## Homo sapiens AMH (Muellerian-inhibiting factor) [P03971]

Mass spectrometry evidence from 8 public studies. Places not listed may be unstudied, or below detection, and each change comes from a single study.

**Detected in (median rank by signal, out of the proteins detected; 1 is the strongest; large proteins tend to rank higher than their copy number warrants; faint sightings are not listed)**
follicular fluid: #360 of 980 (1 study)
OPM-2 cells: #2500 of 8100 (1 study)
LP-1 cells: #3200 of 8100 (1 study)
NCI-H660 cells: #5400 of 9500 (1 study)

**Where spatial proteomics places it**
cytosol (UniProt gives secreted): NCI-H727 cells

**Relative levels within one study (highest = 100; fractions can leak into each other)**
COG-LL-402h cells 100, COG-LL-355h cells 89, MN-60 cells 77, Kasumi-2 cells 58, down to P30-OHKUBO cells 24

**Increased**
H9 human embryonic stem cells differentiating into induced neurons by NGN2 induction | day 1 vs day 0 of neuronal differentiation | 4.9-fold (n=2)
H9 human embryonic stem cells differentiating into induced neurons by NGN2 induction | day 2 vs day 0 of neuronal differentiation | 7.3-fold (n=2)
H9 human embryonic stem cells differentiating into induced neurons by NGN2 induction | day 4 vs day 0 of neuronal differentiation | 9.8-fold (n=2)
H9 human embryonic stem cells differentiating into induced neurons by NGN2 induction | day 6 vs day 0 of neuronal differentiation | 14-fold (n=2); this study has 3 more such comparisons

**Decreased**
human HCT-116 colon cancer cells | CB039 (24 h) vs DMSO | quantified only in DMSO (n=4)
human HCT-116 colon cancer cells | CB093 (24 h) vs DMSO | quantified only in DMSO (n=4)
patient-derived organoids from metastatic prostate cancer (line B110L) | olaparib plus abiraterone (24 h) vs untreated | 1.7-fold (n=2)